## Q91V76 (Ester hydrolase C11orf54 homolog), Mus musculus (entries 1 to 163 of 326)

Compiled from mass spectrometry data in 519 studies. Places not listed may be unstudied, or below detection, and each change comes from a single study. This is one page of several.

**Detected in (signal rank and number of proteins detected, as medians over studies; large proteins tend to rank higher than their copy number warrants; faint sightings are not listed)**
• kidney: no. 170 of 4600 (26 studies, middle half 140 to 370)
• gonadal adipose tissue: no. 250 of 6400 (1 study)
• cecum: no. 240 of 4200 (1 study)
• epididymal white adipose tissue: no. 260 of 4600 (4 studies, 230 to 370)
• kidney tubules: no. 320 of 6100 (2 studies, 290 to 340)
• subcutaneous adipose tissue: no. 320 of 6200 (2 studies, 280 to 360)
• brown adipose tissue: no. 290 of 4300 (11 studies, middle half 250 to 330)
• subcutaneous white adipose tissue: no. 410 of 6100 (3 studies, 290 to 560)
• visceral adipose tissue: no. 420 of 6300 (2 studies, 390 to 460)
• seminal vesicle: no. 130 of 560 (1 study)
• kidney cortex: no. 220 of 1700 (2 studies, 81 to 360)
• renal proximal tubule cells: no. 270 of 2000 (1 study)
• liver: no. 390 of 4300 (81 studies, middle half 280 to 500)
• feces (Mus musculus with microbial community): no. 79 of 170 (1 study)
• large intestine: no. 520 of 7300 (1 study)
• submandibular gland: no. 400 of 3900 (1 study)
• proximal colon: no. 540 of 5900 (1 study)
• sublingual gland: no. 460 of 3900 (1 study)
• small intestine: no. 590 of 6000 (2 studies, 460 to 720)
• glomerulus: no. 500 of 4200 (5 studies, 300 to 1000)
• lacrimal gland: no. 300 of 1500 (1 study)
• jejunum: no. 540 of 4500 (4 studies, 220 to 840)
• intestine: no. 540 of 4500 (3 studies, 160 to 920)
• hepatocytes: no. 630 of 5300 (4 studies, 250 to 1100)
• primary hepatocytes: no. 630 of 4900 (2 studies, 200 to 1000)
• microglia: no. 670 of 5500 (6 studies, 350 to 1200)
• feces (microbial community with Mus musculus): no. 250 of 750 (1 study)
• liver sinusoidal endothelial cells: no. 740 of 6500 (1 study)
• urine: no. 230 of 610 (4 studies, 200 to 280)
• prostate: no. 520 of 3100 (2 studies, 450 to 600)
• glomeruli: no. 950 of 9700 (1 study)
• lung fibroblasts: no. 870 of 7100 (1 study)
• intestinal epithelial cells: no. 900 of 7300 (1 study)
• Hoxb8-derived macrophages: no. 780 of 5100 (2 studies, 730 to 830)
• lens fiber cells: no. 560 of 2300 (1 study)
• gonadal white adipose tissue: no. 380 of 1000 (1 study)
• peritoneal macrophages: no. 1000 of 6800 (1 study)
• reprogrammed hepatocytes: no. 780 of 3800 (1 study)
• cortical astrocytes: no. 1100 of 6500 (1 study)
• cultured microglia: no. 1100 of 7000 (1 study)
• pancreas: no. 1200 of 7400 (2 studies, 980 to 1400)
• splenic red pulp macrophages: no. 1100 of 6400 (1 study)
• pancreatic islets: no. 1200 of 7000 (4 studies, 760 to 2100)
• testis: no. 1100 of 5500 (6 studies, 680 to 1400)
• preosteoclasts: no. 1100 of 5600 (1 study)
• bone marrow: no. 1200 of 7600 (2 studies, 1200 to 1300)
• kidney glomerulus: no. 1400 of 8800 (1 study)
• colon: no. 840 of 3300 (10 studies, middle half 560 to 1200)
• distal colon: no. 1100 of 6000 (1 study)
• colon (Mus musculus with Citrobacter rodentium): no. 1000 of 4700 (1 study)
• cochlea: no. 540 of 1300 (1 study)
• B16 cells: no. 1100 of 5600 (1 study)
• bEnd.3 cells: no. 1100 of 5300 (2 studies, 1000 to 1200)
• peripheral nerve: no. 820 of 2900 (1 study)
• calvarial osteoblasts: no. 1100 of 4800 (1 study)
• intestinal organoids: no. 1000 of 4600 (3 studies, 640 to 1300)
• liver endothelial cells: no. 1000 of 4100 (1 study)
• colon crypt stem cells: no. 640 of 1600 (1 study)
• stomach: no. 1400 of 7700 (2 studies, 1200 to 1600)
• kidney (Mus musculus with Mouse kidney parvovirus): no. 730 of 2100 (1 study)
• forebrain: no. 1400 of 7600 (1 study)
• cancer-associated fibroblasts: no. 1200 of 5500 (1 study)
• oocytes and preimplantation embryos: no. 860 of 2600 (1 study)
• sciatic nerve: no. 1000 of 3300 (3 studies, 850 to 1300)
• colon epithelial cells: no. 1300 of 5800 (4 studies, 960 to 1600)
• spleen: no. 1400 of 6600 (5 studies, 960 to 2100)
• pancreatic cancer organoids: no. 1300 of 5100 (1 study)
• colon absorptive progenitor cells: no. 720 of 1600 (1 study)
• ovary: no. 1400 of 5900 (1 study)
• fetal liver HSPCs: no. 1100 of 3800 (1 study)
• podocytes: no. 1300 of 5500 (2 studies, 1100 to 1500)
• cortico-hippocampal neurons: no. 1100 of 3800 (1 study)
• ileum: no. 720 of 1600 (3 studies, 340 to 990)
• preMegE bone marrow progenitors: no. 1200 of 4200 (1 study)
• colonic mucus: no. 740 of 1500 (1 study)
• alveolar type 2 cells: no. 1200 of 3700 (1 study)
• 4-cell embryo: no. 870 of 2000 (3 studies, 800 to 1700)
• skin fibroblasts: no. 1400 of 5400 (1 study)
• embryonic cerebral cortex: no. 1500 of 6200 (2 studies, 1200 to 1900)
• 2-cell embryo: no. 840 of 1800 (2 studies, 720 to 950)
• lung: no. 1500 of 5800 (11 studies, middle half 1100 to 1700)
• morula: no. 1100 of 3300 (3 studies, 710 to 1800)
• 8-cell embryo: no. 960 of 2400 (3 studies, 800 to 1700)
• aorta: no. 1200 of 3600 (3 studies, 890 to 1200)
• Paneth cells: no. 1400 of 4600 (1 study)
• small intestine epithelium: no. 1300 of 4200 (2 studies, 880 to 1800)
• spinal cord: no. 1200 of 3400 (4 studies, 1100 to 1600)
• abscess interface (Mus musculus with Staphylococcus aureus): no. 960 of 2200 (1 study)
• blood plasma: no. 910 of 1900 (2 studies, 900 to 920)
• full-grown oocytes: no. 970 of 2200 (1 study)
• pericytes: no. 1500 of 5000 (1 study)
• feces: no. 660 of 990 (1 study)
• late 2-cell embryo: no. 1500 of 5200 (2 studies, 1500 to 1600)
• kidney abscess (Mus musculus with Staphylococcus aureus): no. 990 of 2100 (1 study)
• ileum (Mus musculus with Schistosoma mansoni): no. 710 of 1100 (1 study)
• pancreatic beta cells: no. 1100 of 2700 (2 studies, 500 to 1800)
• 1-cell embryo: no. 990 of 2000 (2 studies, 930 to 1000)
• bone marrow-derived macrophages: no. 1600 of 5100 (9 studies, middle half 1500 to 2000)
• C2C12 myotubes: no. 1200 of 3000 (2 studies, 1200 to 1300)
• spinal cord stem cell cultures: no. 1600 of 4900 (1 study)
• thoracic aorta: no. 2000 of 7900 (1 study)
• embryo head: no. 1900 of 7400 (1 study)
• AML12 cells: no. 1400 of 4100 (3 studies, 920 to 1800)
• iKras PDAC cells: no. 1600 of 5100 (1 study)
• Paneth cells (Mus musculus with Salmonella enterica): no. 1500 of 4600 (1 study)
• NCU10K cells: no. 1400 of 3600 (1 study)
• cortical cultures (Mus musculus with Human alphaherpesvirus 1): no. 1500 of 4100 (1 study)
• prefrontal cortex: no. 1700 of 5600 (4 studies, 1500 to 3200)
• muscle: no. 1400 of 3500 (1 study)
• MII oocytes: no. 1700 of 5200 (3 studies, 1000 to 2000)
• blood progenitor cells: no. 2100 of 8300 (1 study)
• mammary xenograft tumor (Homo sapiens with Mus musculus): no. 2100 of 8100 (1 study)
• LLC cells: no. 1700 of 5500 (1 study)
• sperm: no. 1500 of 4200 (3 studies, 1100 to 2100)
• olfactory bulb: no. 1400 of 3200 (2 studies, 1200 to 1500)
• late 1-cell embryo: no. 1800 of 5200 (2 studies, 1700 to 1800)
• nucleus accumbens: no. 1800 of 5400 (1 study)
• 3T3-L1 adipocytes: no. 1400 of 3000 (1 study)
• cortex: no. 1400 of 3400 (2 studies, 1200 to 1600)
• cortical cultures: no. 1600 of 4200 (1 study)
• cerebellum: no. 1900 of 5500 (7 studies, 910 to 2900)
• neuroblastoma tumor: no. 2300 of 8200 (2 studies, 1400 to 3200)
• cerebral cortex: no. 2000 of 6300 (9 studies, middle half 2000 to 2600)
• neocortex: no. 1800 of 5100 (1 study)
• skeletal muscle: no. 1500 of 3600 (7 studies, 1100 to 1900)
• brain endothelial cells: no. 1800 of 4900 (4 studies, 1400 to 2400)
• muscle stem cells: no. 2000 of 5900 (2 studies, 1800 to 2200)
• primary myoblasts: no. 2000 of 6000 (1 study)
• pancreatic cancer cells: no. 2200 of 7100 (1 study)
• muscle-tendon junction: no. 1500 of 3400 (1 study)
• tendon: no. 1600 of 3600 (1 study)
• oocytes: no. 1600 of 3600 (4 studies, 400 to 3000)
• mIMCD3 cells: no. 1900 of 5500 (1 study)
• thymus: no. 2300 of 7900 (2 studies, 2100 to 2600)
• cerebrospinal fluid: no. 1200 of 2000 (2 studies, 980 to 1400)
• peritoneal mast cells: no. 1800 of 4700 (1 study)
• embryonic fibroblasts: no. 2100 of 6400 (13 studies, middle half 1400 to 3300)
• rectus femoris muscle: no. 1400 of 2700 (1 study)
• metaphase II oocytes: no. 1100 of 1600 (1 study)
• hippocampal slice culture: no. 1200 of 1800 (1 study)
• brain: no. 2100 of 5600 (27 studies, middle half 1700 to 2400)
• gastrocnemius muscle: no. 1700 of 3800 (4 studies, 1300 to 1700)
• thalamus: no. 2700 of 8800 (1 study)
• NSC-34 cells: no. 2200 of 6300 (1 study)
• mesangial cells: no. 1700 of 3500 (1 study)
• NIH-3T3 cells: no. 2200 of 5800 (4 studies, 1900 to 3600)
• round spermatids: no. 2300 of 6100 (2 studies, 1400 to 3200)
• lens: no. 1600 of 3100 (2 studies, 1000 to 2200)
• aortic root: no. 1400 of 2400 (1 study)
• immortalized bone marrow-derived macrophages: no. 1900 of 3900 (4 studies, 1300 to 2000)
• neural retina: no. 2300 of 6200 (2 studies, 2000 to 2700)
• lung tumor: no. 2100 of 5000 (2 studies, 1200 to 3000)
• soleus muscle: no. 1900 of 4200 (5 studies, 1200 to 2800)
• TtT/GF cells: no. 1300 of 2000 (1 study)
• alveolar macrophages: no. 1900 of 4000 (1 study)
• neural stem cells: no. 1800 of 3600 (4 studies, 770 to 4000)
• preCFU-E bone marrow progenitors: no. 2100 of 4400 (1 study)
• hippocampus: no. 2100 of 4500 (25 studies, middle half 2000 to 2700)
• Ba/F3 cells: no. 2300 of 5300 (2 studies, 2100 to 2500)
• hypothalamus: no. 2500 of 6300 (5 studies, 1000 to 3700)
• N9 microglia: no. 2500 of 6300 (1 study)
• cardiac outflow tract: no. 2500 of 6200 (1 study)
• right ventricle: no. 2200 of 4800 (2 studies, 2100 to 2400)